Title: Free amino acids and related metabolites in gastrocnemius muscle of sedentary C57BL/10 male mice

Gastrocnemius muscle was taken from sedentary adult male C57BL/10 mice, the wild-type background strain for the mdx model of Duchenne muscular dystrophy. It was snap-frozen, and free amino acids and amino-containing metabolites were quantified by targeted LC-MS/MS.

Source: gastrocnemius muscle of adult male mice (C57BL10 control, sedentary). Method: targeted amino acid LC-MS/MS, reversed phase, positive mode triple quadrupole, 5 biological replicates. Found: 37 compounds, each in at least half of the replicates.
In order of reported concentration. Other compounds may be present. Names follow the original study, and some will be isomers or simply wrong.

1. Taurine
2. Anserine
3. Carnosine
4. Glycine
5. Alanine
6. Glutamine
7. Lysine
8. Glutamic acid
9. Serine
10. Hydroxyproline
11. Threonine
12. Proline
13. Arginine
14. Citrulline
15. Histidine
16. Valine
17. Leucine
18. beta-Alanine
19. Asparagine
20. Aspartic acid
21. Tyrosine
22. Phenylalanine
23. Methionine
24. Isoleucine
25. Ornithine
26. Ethanolamine
27. Tryptophan
28. Cystine
29. Phosphoethanolamine
30. Sarcosine	detected in 4 of 5
31. Cystathionine
32. 2-Aminobutyric acid
33. 3-Methylhistidine
34. 1-Methylhistidine
35. 2-Aminoadipic acid
36. Homocystine
37. 4-Aminobutyric acid

Taurine is the most abundant free amino compound measured, followed by the histidine dipeptides anserine and carnosine, which are characteristic of fast-twitch skeletal muscle and serve as intracellular pH buffers. Glycine, alanine and glutamine come next among the free amino acids.